# FERMT1 (Fermitin family homolog 1) in Homo sapiens (entries 1 to 167 of 335)

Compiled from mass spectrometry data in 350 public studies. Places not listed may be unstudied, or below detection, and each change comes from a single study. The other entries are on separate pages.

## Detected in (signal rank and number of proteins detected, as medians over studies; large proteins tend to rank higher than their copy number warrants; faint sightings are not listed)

- DKFZ-BT40 cells | #67 of 5600 (1 study)
- DKFZ-BT66 cells | #100 of 5700 (1 study)
- AsPC-1 cells | #470 of 4000 (3 studies, 460 to 870)
- SNU-C5 cells (Homo sapiens with Escherichia coli) | #800 of 9100 (1 study)
- SNU-C5 cells | #840 of 8000 (1 study)
- SW1990 cells | #800 of 7000 (1 study)
- HPAF-II cells | #510 of 2700 (3 studies, 500 to 1200)
- SW1463 cells | #950 of 8600 (1 study)
- LS180 cells | #1200 of 11000 (1 study)
- BT40 cells | #800 of 4600 (1 study)
- seminal vesicle | #510 of 1800 (1 study)
- NCI-H1568 cells | #1000 of 7200 (1 study)
- LS1034 cells | #1100 of 7900 (1 study)
- GP2d cells | #990 of 6200 (1 study)
- colorectal cancer organoids | #1100 of 6200 (3 studies, 420 to 2300)
- prostate | #700 of 2500 (1 study)
- cultured breast cell line | #1200 of 6900 (1 study)
- urinary bladder | #940 of 4600 (1 study)
- ovary | #680 of 2300 (1 study)
- HPAC cells | #910 of 4100 (2 studies, 520 to 1300)
- urothelial tumoroids | #930 of 3800 (1 study)
- organotypic epidermis | #1200 of 6700 (1 study)
- urothelial cells | #1300 of 7500 (1 study)
- urothelial cells (Homo sapiens with BK polyomavirus) | #1300 of 7500 (1 study)
- HaCaT cells (Homo sapiens with Human alphaherpesvirus 1) | #1200 of 5800 (1 study)
- transplanted colon organoids | #1100 of 4700 (1 study)
- PSN1 cells | #1500 of 8900 (1 study)
- liver metastasis | #1300 of 7000 (1 study)
- N/TERT keratinocytes | #1100 of 4700 (1 study)
- urothelial tumor cells | #1000 of 3700 (1 study)
- limbal epithelial stem cells | #1100 of 4100 (1 study)
- HaCaT cells | #1100 of 3900 (7 studies, 940 to 1400)
- colon goblet cells | #1400 of 6800 (1 study)
- colon organoids | #1300 of 5400 (2 studies, 1200 to 1300)
- SCC13 cells | #1200 of 4400 (1 study)
- keratinocytes | #1100 of 4000 (5 studies, 720 to 2600)
- OKF6/TERT1 cells | #1100 of 4100 (1 study)
- BxPC-3 cells | #1000 of 3300 (3 studies, 1000 to 1600)
- bronchial epithelial cells (Homo sapiens with Severe acute respiratory syndrome coronavirus 2) | #1300 of 5400 (1 study)
- aortic smooth muscle cells | #1300 of 5300 (1 study)
- OE19 cells | #1100 of 3200 (1 study)
- bronchial epithelial cells (Homo sapiens with Severe acute respiratory syndrome-related coronavirus) | #1400 of 5400 (1 study)
- A549 cells (Homo sapiens with Simian adenovirus Y25 with Severe acute respiratory syndrome coronavirus 2) | #1500 of 6400 (1 study)
- epidermis of skin equivalent | #1200 of 3700 (1 study)
- AGS cells | #1500 of 5300 (3 studies, 1300 to 3600)
- glioblastoma cells | #1700 of 7200 (3 studies, 1500 to 4000)
- MEL202 R625G-DEG cells | #1800 of 7900 (1 study)
- anus | #1000 of 2600 (1 study)
- intestinal epithelial cell monolayers | #1500 of 5500 (1 study)
- OE33 cells | #1400 of 4600 (2 studies, 1200 to 1600)
- CD4+CCR6+ T cells | #1500 of 5000 (1 study)
- monocyte-derived mature dendritic cells (Homo sapiens with Human alphaherpesvirus 2) | #1300 of 3900 (1 study)
- colorectal adenoma | #1500 of 5200 (2 studies, 1200 to 1800)
- KM12 cells | #1600 of 5500 (2 studies, 1500 to 1600)
- SW480 and SW620 cells | #1300 of 3700 (1 study)
- bronchial epithelial cells | #1600 of 5500 (1 study)
- LP-1 cells | #2000 of 8100 (1 study)
- colorectal tumor | #1600 of 5100 (4 studies, 1400 to 2800)
- HPDE cells | #1100 of 2500 (1 study)
- HBEC3-KT cells | #1600 of 4600 (1 study)
- Hs 766T cells | #1100 of 2100 (1 study)
- patient-derived tumoroids | #1900 of 6600 (1 study)
- MKN45 cells | #1200 of 2400 (1 study)
- SW48 cells | #1400 of 3400 (1 study)
- epidermis | #1100 of 2200 (2 studies, 930 to 1400)
- Capan-2 cells | #1200 of 2400 (3 studies, 1000 to 1800)
- A549-ACE2 cells (Homo sapiens with Severe acute respiratory syndrome coronavirus 2) | #2000 of 6300 (1 study)
- luminal progenitor cells | #1900 of 5800 (1 study)
- mammary epithelial and breast cancer cell lines | #1600 of 4300 (1 study)
- skin organoid epidermis | #2100 of 7100 (1 study)
- colon | #1700 of 4400 (4 studies, 730 to 2500)
- HGEK-16 gingival keratinocytes (Homo sapiens with Aggregatibacter aphrophilus with Aggregatibacter actinomycetemcomitans) | #1500 of 3300 (1 study)
- MCF10A cells | #2200 of 7200 (5 studies, 1800 to 3400)
- HGEK-16 gingival keratinocytes (Homo sapiens with Aggregatibacter actinomycetemcomitans) | #1500 of 3300 (1 study)
- RKO cells | #2000 of 5900 (7 studies, 1100 to 2400)
- KM12SM cells | #2200 of 6700 (1 study)
- KM12L4a cells | #2000 of 5600 (1 study)
- enteroids | #2100 of 6300 (1 study)
- gingival crevicular fluid (Homo sapiens with microbial community) | #1300 of 2500 (1 study)
- embryoid bodies | #2600 of 9500 (1 study)
- A2780 cells | #2400 of 7600 (2 studies, 2200 to 2600)
- EGI-1 cells | #2100 of 5800 (1 study)
- SW620 cells | #2300 of 6700 (4 studies, 2200 to 3000)
- cancer cell lines | #2300 of 6600 (1 study)
- HT-29 cells | #2400 of 7100 (6 studies, 1100 to 3500)
- osteosarcoma cells | #2400 of 7100 (1 study)
- head and neck squamous cell carcinoma tumor | #2700 of 9200 (1 study)
- HGEK-16 gingival keratinocytes | #1600 of 3100 (1 study)
- NCI-H292 cells | #2200 of 6000 (1 study)
- HGEK-16 gingival keratinocytes (Homo sapiens with Aggregatibacter aphrophilus) | #1600 of 3300 (1 study)
- KM12C cells | #2300 of 6800 (1 study)
- MKN cells | #1300 of 2200 (1 study)
- epidermal keratinocytes | #1300 of 2100 (2 studies, 890 to 1800)
- N/TERT-1 keratinocytes | #2400 of 6900 (1 study)
- oral squamous cell carcinoma | #2000 of 4600 (1 study)
- A549-hACE2 cells (Homo sapiens with Severe acute respiratory syndrome coronavirus 2) | #2400 of 6700 (1 study)
- A549-ACE2 cells | #2300 of 6300 (1 study)
- A549-hACE2 cells | #2400 of 6700 (1 study)
- placenta | #1500 of 2500 (1 study)
- pancreatic cancer cells | #2600 of 7000 (2 studies)
- prostate cancer organoids | #2600 of 7100 (1 study)
- Caco-2 cells | #2400 of 6000 (4 studies, 1600 to 5000)
- giant cell tumor of bone cells | #2600 of 7000 (1 study)
- U1 cells (Homo sapiens with Human immunodeficiency virus 1) | #2500 of 6400 (1 study)
- tumor interstitial fluid | #1500 of 2200 (1 study)
- VCaP cells | #2700 of 7100 (1 study)
- skin tumor | #2600 of 6500 (1 study)
- low-grade serous ovarian cancer cells | #1900 of 3400 (1 study)
- SUM159PT cells | #2700 of 6800 (2 studies, 1800 to 3500)
- skin | #2000 of 3700 (5 studies, 1500 to 2700)
- brain | #2600 of 6300 (1 study)
- U937 cells | #2600 of 6400 (3 studies, 1900 to 3400)
- HAP1 cells | #2800 of 7100 (11 studies, middle half 2300 to 3200)
- adrenal gland | #2600 of 6300 (3 studies, 1800 to 3800)
- HepG2 cells | #2900 of 7700 (13 studies, middle half 2600 to 3300)
- prostate cancer cells | #3100 of 8400 (2 studies, 2500 to 3600)
- colon cancer cells | #2700 of 6100 (1 study)
- HCT116 cells | #2700 of 6000 (25 studies, middle half 2100 to 3200)
- EA.hy926 cells | #3100 of 7900 (2 studies, 2700 to 3400)
- SW480 cells | #3100 of 7900 (5 studies, 2400 to 3500)
- pancreas | #2800 of 6300 (2 studies, 2200 to 3400)
- gastric cancer cell lines | #3100 of 7500 (1 study)
- CuFi-5 cells | #2200 of 3700 (1 study)
- A375R cells | #2700 of 5600 (1 study)
- pancreatic tumor epithelium | #2000 of 3200 (1 study)
- GSC456 glioblastoma stem cells | #3000 of 7000 (1 study)
- ovarian tumor | #2900 of 6400 (1 study)
- kidney tubulointerstitium | #3000 of 6800 (1 study)
- ES-2 cells | #2500 of 4800 (1 study)
- MIA PaCa-2 cells | #2900 of 6100 (7 studies, 1900 to 3400)
- mature monocyte-derived dendritic cells (Homo sapiens with human herpesvirus 2) | #2300 of 3800 (1 study)
- SQ20B cells | #2100 of 3200 (1 study)
- rectal cancer | #2400 of 4000 (1 study)
- colon mucosa | #2500 of 4600 (2 studies, 2300 to 2800)
- A549 cells | #3200 of 7300 (17 studies, middle half 2400 to 3900)
- PC-3 cells | #3300 of 7500 (5 studies, 2400 to 4200)
- A431 cells | #3000 of 6200 (2 studies, 2000 to 3900)
- lung adenocarcinoma cells | #3200 of 7100 (2 studies, 3000 to 3400)
- Calu-3 cells (Homo sapiens with Severe acute respiratory syndrome coronavirus 2) | #3300 of 7400 (4 studies, 2600 to 4800)
- renal proximal tubular epithelial cells | #3300 of 7500 (1 study)
- occipital cortex | #2400 of 3800 (1 study)
- Mast97 cells | #3600 of 8700 (1 study)
- SCaBER cells | #2800 of 5400 (1 study)
- mesenchymal stem cells | #3100 of 6300 (1 study)
- NCI-H2030 cells | #3100 of 6200 (1 study)
- tumor pericytes | #2900 of 5600 (1 study)
- JJN-3 cells | #3600 of 8400 (1 study)
- kidney | #3100 of 6400 (1 study)
- Jurkat cells | #3600 of 8400 (3 studies, 3400 to 5200)
- renal proximal tubular epithelial cells (Homo sapiens with BK polyomavirus) | #3400 of 7500 (1 study)
- U2OS cells | #3600 of 8000 (4 studies, 3500 to 4000)
- AML cells | #3300 of 6600 (1 study)
- skin fibroblasts | #2600 of 4100 (1 study)
- bladder cancer cell lines | #2800 of 4900 (1 study)
- NCI-H1975 cells | #3600 of 7900 (1 study)
- HL-60 cells | #3200 of 5900 (1 study)
- stratum corneum | #2500 of 3500 (1 study)
- bone marrow mesenchymal stem cells | #3500 of 7100 (1 study)
- metastatic pancreatic ductal adenocarcinoma tumor | #3500 of 7000 (1 study)
- DU145 cells | #3300 of 6000 (1 study)
- esophagus | #3300 of 5900 (2 studies, 3000 to 3500)
- SK-MEL-147 cells | #3800 of 8000 (1 study)
- SiHa cells (Homo sapiens with Human papillomavirus type 16) | #2700 of 3900 (1 study)
- BT-20 cells | #3900 of 8100 (1 study)
- LS174T cells | #3000 of 4700 (2 studies, 2400 to 3600)
- K029A cells | #3400 of 6300 (1 study)
- KBM-7 cells | #3800 of 7500 (1 study)